== Protein GPR108 (GPR108), Homo sapiens ==

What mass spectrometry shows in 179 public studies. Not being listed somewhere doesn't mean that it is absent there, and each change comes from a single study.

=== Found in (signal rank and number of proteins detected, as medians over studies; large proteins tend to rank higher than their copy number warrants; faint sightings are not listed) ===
• NCI-H929 cells [no. 1900 of 8500 (1 study)]
• pancreatic tumor [no. 1900 of 8200 (2 studies, 1700 to 2200)]
• KGN cells [no. 1400 of 3500 (1 study)]
• WM239A cells [no. 2400 of 7200 (1 study)]
• exocrine pancreas [no. 2300 of 5800 (2 studies, 2100 to 2400)]
• valve interstitial cells [no. 2600 of 7600 (1 study)]
• hepatic stellate cells [no. 2400 of 6400 (1 study)]
• dermal fibroblasts [no. 2800 of 7500 (2 studies, 2500 to 3000)]
• testis [no. 2400 of 5700 (1 study)]
• mammary xenograft tumor (Homo sapiens with Mus musculus) [no. 2900 of 8100 (1 study)]
• Panc 10.05 cells [no. 2400 of 5500 (1 study)]
• MV4-11 cells [no. 2900 of 8100 (2 studies, 2100 to 3700)]
• intestinal organoid monolayers [no. 2600 of 6300 (1 study)]
• pancreas [no. 2600 of 6300 (2 studies, 2500 to 2700)]
• Huh7 cells [no. 3000 of 8200 (3 studies, 2900 to 5800)]
• T-REx-293 cells [no. 3200 of 8900 (1 study)]
• SGBS preadipocytes [no. 1800 of 2600 (1 study)]
• granulosa cells [no. 2000 of 3400 (1 study)]
• monocyte-derived macrophages [no. 2600 of 5500 (2 studies, 2400 to 2800)]
• intestinal organoid monolayers (Homo sapiens with microbial community) [no. 2800 of 6300 (1 study)]
• OV231 cells [no. 3100 of 7200 (1 study)]
• HepG2 cells [no. 3300 of 8200 (3 studies, 2700 to 6500)]
• tumor-associated macrophages [no. 2500 of 4700 (2 studies, 1500 to 3500)]
• HPAC cells [no. 2900 of 6100 (1 study)]
• A549 cells (Homo sapiens with Severe acute respiratory syndrome coronavirus 2) [no. 2500 of 4500 (1 study)]
• pancreatic islets [no. 3200 of 6900 (1 study)]
• 3D bone model [no. 2200 of 3300 (1 study)]
• thoracic aorta [no. 3200 of 6800 (1 study)]
• 22Rv1 cells [no. 3000 of 6100 (2 studies, 3000 to 3100)]
• microglia [no. 3300 of 7200 (1 study)]
• liver sinusoidal endothelial cells [no. 3200 of 6800 (1 study)]
• KM12 cells [no. 3200 of 6700 (1 study)]
• Caco-2 cells (Homo sapiens with Severe acute respiratory syndrome coronavirus 2) [no. 3400 of 7400 (1 study)]
• CD4+ T cells [no. 3400 of 7700 (1 study)]
• cervical squamous cell carcinoma cells [no. 3200 of 6300 (1 study)]
• HFFF2 cells (Homo sapiens with Human betaherpesvirus 5) [no. 3300 of 6800 (1 study)]
• prostate cancer organoids [no. 3400 of 7100 (1 study)]
• pericytes (Homo sapiens with Human immunodeficiency virus 1 with Severe acute respiratory syndrome coronavirus 2) [no. 3200 of 6500 (1 study)]
• Caco-2 cells [no. 3500 of 7400 (1 study)]
• MM.1S cells [no. 3100 of 6100 (4 studies, 1900 to 4900)]
• astrocytes [no. 3000 of 5600 (1 study)]
• bone marrow plasma cells [no. 3100 of 5900 (1 study)]
• Hs 578T cells [no. 3100 of 5800 (1 study)]
• pericytes [no. 3300 of 6500 (1 study)]
• PEO1 cells [no. 3300 of 6300 (1 study)]
• SW1463 cells [no. 3800 of 8600 (1 study)]
• bile duct [no. 2900 of 4600 (1 study)]
• astrocytes (Homo sapiens with Human immunodeficiency virus 1 with Severe acute respiratory syndrome coronavirus 2) [no. 3200 of 5600 (1 study)]
• dermal microvascular endothelial cells [no. 3400 of 6500 (1 study)]
• astrocytes (Homo sapiens with Severe acute respiratory syndrome coronavirus 2) [no. 3200 of 5600 (1 study)]
• foreskin fibroblasts [no. 4000 of 9000 (1 study)]
• cultured breast cell line [no. 3600 of 6900 (1 study)]
• U937 cells [no. 3700 of 7300 (1 study)]
• RPMI-8226 cells [no. 3400 of 6200 (2 studies, 2500 to 4400)]
• pericytes (Homo sapiens with Severe acute respiratory syndrome coronavirus 2) [no. 3500 of 6500 (1 study)]
• Calu-3 cells [no. 3800 of 7400 (2 studies, 3300 to 4300)]
• N/TERT-1 keratinocytes [no. 3700 of 6900 (1 study)]
• KMS-34 cells [no. 3000 of 4700 (1 study)]
• cultured cancer cells [no. 4100 of 8300 (1 study)]
• mesangial cells [no. 3700 of 6800 (1 study)]
• CD4+ CAR-T cells [no. 3200 of 5100 (1 study)]
• HCT116 cells [no. 4000 of 7600 (4 studies, 3400 to 4800)]
• IMR-90 cells [no. 4000 of 7500 (1 study)]
• PANC-1 cells [no. 3500 of 5900 (1 study)]
• JJN-3 cells [no. 4300 of 8400 (1 study)]
• THP-1 macrophages [no. 3700 of 6300 (2 studies, 3600 to 3900)]
• colorectal tumor [no. 4200 of 8000 (2 studies, 2800 to 5600)]
• HaCaT cells (Homo sapiens with Human alphaherpesvirus 1) [no. 3900 of 6600 (1 study)]
• iPSC-derived astrocytes (Homo sapiens with JC polyomavirus) [no. 4200 of 7600 (1 study)]
• Calu-3 cells (Homo sapiens with Severe acute respiratory syndrome coronavirus 2) [no. 4100 of 7400 (2 studies, 3500 to 4800)]
• NCI-H660 cells [no. 4700 of 9500 (1 study)]
• HT-29 cells [no. 4700 of 9400 (2 studies, 4500 to 4900)]
• fibroblasts (Homo sapiens with human cytomegalovirus) [no. 4000 of 6600 (1 study)]
• gastric cancer cell lines [no. 4200 of 7500 (1 study)]
• ovarian clear cell carcinoma cells [no. 3800 of 6100 (1 study)]
• lung [no. 4900 of 9800 (2 studies, 4800 to 4900)]
• OVCAR-3 cells [no. 4600 of 8700 (2 studies, 3400 to 5800)]
• SUM159PT cells [no. 4200 of 7200 (1 study)]
• kidney tubular epithelial cells [no. 4800 of 9200 (1 study)]
• BT-20 cells [no. 4500 of 8100 (1 study)]
• MDA-MB-231 cells [no. 4600 of 8500 (6 studies, 2000 to 6700)]
• THP-1 macrophages (Homo sapiens with Vaccinia virus) [no. 4300 of 7200 (1 study)]
• exocrine pancreas parenchyma [no. 3900 of 5900 (1 study)]
• MIA PaCa-2 cells [no. 4300 of 7400 (2 studies, 4100 to 4600)]
• HaCaT cells [no. 4600 of 8100 (2 studies, 4000 to 5100)]
• SW1990 cells [no. 4300 of 7000 (1 study)]
• synovial membrane [no. 4300 of 7000 (1 study)]
• hTERT RPE-1 cells [no. 4400 of 7100 (1 study)]
• RCC4 cells [no. 4200 of 6300 (1 study)]
• OPM-2 cells [no. 4700 of 8100 (1 study)]
• skin organoid epidermis [no. 4400 of 7100 (1 study)]
• DLD-1 cells [no. 5100 of 9300 (2 studies, 4600 to 5600)]
• HAP1 cells [no. 4400 of 7100 (1 study)]
• MDA-MB-468 cells [no. 4300 of 6700 (1 study)]
• AGS cells [no. 4200 of 6500 (2 studies, 3500 to 4900)]
• HFFF-TERT fibroblasts (Homo sapiens with human cytomegalovirus) [no. 4000 of 5800 (1 study)]
• AML cells [no. 4300 of 6600 (1 study)]
• liver spheroids [no. 4100 of 5900 (1 study)]
• fibroblasts [no. 4700 of 7600 (1 study)]
• MCF10A cells [no. 4600 of 7300 (4 studies, 2600 to 5400)]
• A549 cells (Homo sapiens with Influenza A virus) [no. 5100 of 8800 (2 studies, 4400 to 5700)]
• umbilical vein endothelial cells [no. 4400 of 6700 (1 study)]
• A375 cells [no. 4700 of 7500 (2 studies, 4100 to 5400)]
• HFFF2 cells [no. 4500 of 6700 (1 study)]
• embryonic stem cells [no. 5200 of 9000 (1 study)]
• 1BR3-hTERT cells [no. 4800 of 7400 (1 study)]
• HT-1080 cells [no. 5000 of 8200 (3 studies, 1700 to 5500)]
• MCF7 cells [no. 5000 of 8000 (5 studies, 4200 to 5800)]
• A-498 cells [no. 4800 of 7400 (1 study)]
• MEG-01 cells [no. 4900 of 7400 (1 study)]
• AsPC-1 cells [no. 4600 of 6700 (1 study)]
• LM2 cells [no. 4900 of 7400 (1 study)]
• ARPE-19 cells [no. 5300 of 8300 (1 study)]
• HFFF-TERT fibroblasts (Homo sapiens with Human betaherpesvirus 5) [no. 5200 of 7800 (1 study)]
• prostate cancer cells [no. 5800 of 9600 (1 study)]
• SH-SY5Y cells [no. 5400 of 8400 (1 study)]
• MCF7 and T47D cells [no. 5100 of 7400 (1 study)]
• PSN1 cells [no. 5600 of 8900 (1 study)]
• K562 cells [no. 5100 of 7600 (2 studies, 4700 to 5600)]
• glioblastoma cells [no. 5500 of 8700 (2 studies, 4600 to 6500)]
• iPSC-derived macrophages [no. 5800 of 9100 (1 study)]
• Flp-In T-REx 293 cells [no. 5500 of 8300 (1 study)]
• A549 cells [no. 5700 of 8100 (5 studies, 3700 to 6100)]
• HEK293 cells [no. 6100 of 9000 (2 studies, 5700 to 6400)]
• U2OS cells [no. 6000 of 8700 (3 studies, 4700 to 6000)]
• ovarian tumor [no. 6200 of 8900 (1 study)]
• SNU-C5 cells (Homo sapiens with Escherichia coli) [no. 6300 of 9100 (1 study)]
• embryoid bodies [no. 6600 of 9500 (1 study)]

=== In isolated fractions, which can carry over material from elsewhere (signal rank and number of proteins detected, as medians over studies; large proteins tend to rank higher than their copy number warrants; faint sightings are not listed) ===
• plasma cells, cell surface [no. 710 of 3500 (1 study)]
• metastatic melanoma tissue, extracellular vesicles [no. 1000 of 6000 (1 study)]

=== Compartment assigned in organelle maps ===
• Golgi apparatus, including endosome and lysosome [HCC827 cells, MCF7 cells, NCI-H322 cells, U251 cells]
• golgi apparatus [liver, HEK293 cells, SGBS adipocytes]
• plasma membrane (UniProt gives Golgi) [U2OS cells]

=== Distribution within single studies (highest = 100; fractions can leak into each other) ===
• thyroid cancer cells 100, central nervous system cancer cell lines 90, breast cancer cell lines 82, prostate cancer cell lines 82, down to haematopoietic and lymphoid cancer cell lines 33
• SK-BR-3 cells 100, HCC1954 cells 67, MCF7 cells 64, BT-549 cells 60, down to HCC1937 cells 44
• HCC1419 cells 100, MDA-MB-157 cells 97, T47D cells 90, SUM149PT cells 82, down to HCC1143 cells 41
• foreskin fibroblasts 100, embryoid bodies 75, embryonic stem cells 54
• RPE1 cells 100, HCT116 cells 55, U2OS cells 44, HEK293T cells 27
• Panc 10.05 cells 100, HPAC cells 72, PANC-1 cells 44, SW1990 cells 29, down to AsPC-1 cells 23
• fractions of MDA-MB-231 cells: motile vesicles 100, blebbisomes 80, large extracellular vesicles 68, small extracellular vesicles 50

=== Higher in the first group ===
• human 1BR3-hTERT immortalized fibroblasts; 6 Gy irradiation (48 h) vs untreated, in PBRM1 knockout cells: 1.6× (n=2)
• human A549 lung adenocarcinoma cells; bleomycin (60 ug/mL, 72 h) vs DMSO control: 1.7× (n=5)
• primary human coronary artery endothelial cells cultured for 7 days; 1% O2 vs 20% O2 for 7 days: 2× (n=5)
• cultured human cells; FBL knockdown vs scrambled control, 96 h: 1.5× (n=3)
• cultured human cells; STM METTL3 inhibitor vs DMSO: 1.3× (n=4)
• embryoid bodies differentiated from human HS980 embryonic stem cells vs human HS980 embryonic stem cells; embryoid body differentiation vs undifferentiated stem cells: 1.4× (n=3)
• human HFF-1 foreskin fibroblasts; HCMV infection (48 h) vs mock, in ZAP knockout cells: 1.8× (n=4)
• human HFF-1 foreskin fibroblasts; HCMV infection (72 h) vs mock, in ZAP knockout cells: 1.7× (n=4)
• human HFFF-TERT fibroblasts, cell-surface glycoprotein enrichment; vaccinia virus infection (18 h) vs mock: 6.5× (n=2)
• human HL-60 acute myeloid leukemia cells; venetoclax-azacitidine resistant subline vs parental: quantified only in resistant (n=4)
• human HMC3 microglial cells; Torin2 (24 h) vs DMSO: 2× (n=3)
• proliferative early-passage human IMR90 lung fibroblasts; Inflachromene (5 days) vs untreated: 1.7× (n=3)
• H9 human embryonic stem cells differentiating into induced neurons by NGN2 induction; day 1 vs day 0 of neuronal differentiation: 1.9× (n=2)
• H9 human embryonic stem cells differentiating into induced neurons by NGN2 induction; day 2 vs day 0 of neuronal differentiation: 2.4× (n=2)
• H9 human embryonic stem cells differentiating into induced neurons by NGN2 induction; day 4 vs day 0 of neuronal differentiation: 2.4× (n=2)
• H9 human embryonic stem cells differentiating into induced neurons by NGN2 induction; day 6 vs day 0 of neuronal differentiation: 1.9× (n=2)
• human iPSC-derived cells carrying doxycycline-inducible NGN2, cultured feeder-free; day 7 of neuronal induction vs undifferentiated iPSCs: 1.7× (n=3)
• human iPSC-derived cells carrying doxycycline-inducible NGN2, cultured feeder-free; day 14 of neuronal induction vs undifferentiated iPSCs: 2× (n=3)
• human Ff-I01 iPSCs differentiated into hepatocyte-like cells in 2D culture; day 11 of differentiation vs day 0 iPSCs: 1.8× (n=3)
• human Ff-I01 iPSCs differentiated into hepatocyte-like cells in 2D culture; day 13 of differentiation vs day 0 iPSCs: 2.5× (n=3)
• human Ff-I01 iPSCs differentiated into hepatocyte-like cells in 2D culture; day 17 of differentiation vs day 0 iPSCs: 5.8× (n=2)
• human Ff-I01 iPSCs differentiated into hepatocyte-like cells in 2D culture; day 21 of differentiation vs day 0 iPSCs: 6× (n=3)
• human K562 leukemia cells; CDS2 knockout vs control sgRNA: 1.5× (n=4)
• human K562 chronic myeloid leukemia cells and their imatinib-resistant derivative ImR; imatinib-resistant ImR vs parental K562, both drug-free: 1.5× (n=4)
• liver tissue from patients with hepatocellular carcinoma; hepatocellular carcinoma tumor vs adjacent non-tumor tissue: 1.9× (n=124)
• human LNCaP cells grown in charcoal-stripped serum medium; 10 nM R1881 vs ethanol vehicle: 1.8× (n=3)
• human LNCaP cells; compound T (48 h) vs DMSO: 1.6× (n=3)
• human MCF7 breast cancer cells; STARD7 shRNA knockdown vs control shRNA: 1.9× (n=3)
• human MDA-MB-231 breast cancer cells; palbociclib (7 days) vs DMSO, in serum-containing medium: 1.6× (n=2)
• human MDA-MB-231 breast cancer cells; palbociclib (7 days) vs DMSO, serum-free medium for the last 24 h: 1.3× (n=3)
• human PC-3 prostate cancer cells; β-boswellic acid (50 µM, 48 h) vs untreated: 2.3× (n=3)
• human RPE1 cells arrested in G1 with palbociclib; palbociclib alone (enlarged) vs palbociclib plus Torin1 for 6 days: 1.4× (n=3)
• human RPE1 cells arrested in G1 with palbociclib; enlarged cells vs contact-inhibited cells, both in palbociclib for 6 days: 1.5× (n=3)
• PMA-differentiated human THP-1 macrophages vs human THP-1 cells; PMA-differentiated M0 macrophages vs undifferentiated THP-1 monocytes: 2.4× (n=3)
• primary human umbilical vein endothelial cells (HUVEC); 1 mM glyoxal (48 h) vs untreated: 1.9× (n=4)

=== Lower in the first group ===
• human A549-ACE2 cells; DZNep vs vehicle, mock-infected: 1.9× (n=4)
• human A549-ACE2 cells; DZNep vs vehicle, SARS-CoV infected: 2.1× (n=4)
• H9 human embryonic stem cells differentiating into induced neurons by NGN2 induction; day 10 vs day 0 of neuronal differentiation: 1.8× (n=2)
• human induced pluripotent stem cells 201B7 vs human dermal fibroblasts HDF1388 in culture; iPSC 201B7 vs parental dermal fibroblasts: 4.2× (n=3)
• human LM3 hepatocellular carcinoma cells; MALAT1 knockdown vs negative control: quantified only in control (n=3)
• early-stage non-small cell lung cancer tumours; large cell neuroendocrine carcinoma vs adenocarcinoma: 1.5× (n=10)
• human MCF7 breast cancer cells; long-term estrogen-deprived (LTED) vs parental, both serum-starved and unstimulated: 1.8× (n=3)
• human OE33 oesophageal adenocarcinoma cells; radioresistant OE33R vs parental radiosensitive OE33P: 1.8× (n=4)
• human PaTu-8902 pancreatic cancer cells; 500 nM brequinar (7 days) vs DMSO: 1.4× (n=3)
• human PaTu-8902 pancreatic cancer cells; 5 uM brequinar (7 days) vs DMSO: 1.8× (n=3)
• human PSN1 pancreatic cancer cells; JNJ-64619178 plus indisulam (96 h) vs DMSO: 1.8× (n=8)
• human ReNcell neural stem cells differentiated into neurons; day 8 vs day 0 of neuronal induction, 2D culture: 1.5× (n=2)
• human ReNcell neural stem cells differentiated into neurons; day 18 vs day 0 of neuronal induction, 2D culture: 1.6× (n=2)
• PMA-differentiated human THP-1 macrophages; MVA infection (12 h) vs mock-infected (12 h): 1.5× (n=2)
• PMA-differentiated human THP-1 macrophages; MVA infection with cytosine arabinoside (12 h) vs mock-infected (12 h): 1.5× (n=2)

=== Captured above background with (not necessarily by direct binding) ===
• neutravidin pull-downs of clicked probe-labeled proteins from human epithelial cancer cells; x-alk-IAA probe with UV vs DMSO vehicle: quantified only in x-alk-IAA UV (n=4)
• neutravidin pull-downs of clicked probe-labeled proteins from human epithelial cancer cells; x-alk-IAA probe with UV vs without UV: quantified only in x-alk-IAA UV (n=4)
• anti-FLAG pull-downs from human HEK293T cells; FLAG-USP19 pull-down vs FLAG-MXRA8 pull-down: 2.6× (n=4)

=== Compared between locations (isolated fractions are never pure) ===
• Homo sapiens A549 cells; late vs early endosomes, infected without amphotericin B: 1.9× higher (n=3)
• Homo sapiens CD4+ T cells; membrane/organelle fraction vs cytosol, resting cells: 4.4× higher (n=3)
• Homo sapiens; foreskin fibroblasts vs H9 embryonic stem cells: 1.7× higher (n=3)
• Homo sapiens; foreskin fibroblasts vs HS980 embryonic stem cells: 1.9× higher (n=3)
• Homo sapiens; hepatic stellate cells vs hepatocytes: 4× higher (n=3)
• Homo sapiens; HepG2 cells vs PH5CH hepatocytes: quantified only in HepG2 (n=3)
• Homo sapiens; liver sinusoidal endothelial cells vs hepatocytes: 2.4× higher (n=3)
• extracellular vesicles from human MDA-MB-231 breast cancer cells; MoVes vs small EVs: 2.1× higher (n=3)
• Homo sapiens; islets vs exocrine tissue, non-pregnant: 1.7× lower (n=6)

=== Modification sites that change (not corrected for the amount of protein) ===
• K433 ubiquitination (GlyGly-Lys) (Q9NPR9): human A549-ACE2 cells; SARS-CoV-2 infection (24 h) vs mock: quantified only in SARS-CoV-2 24 h (n=4)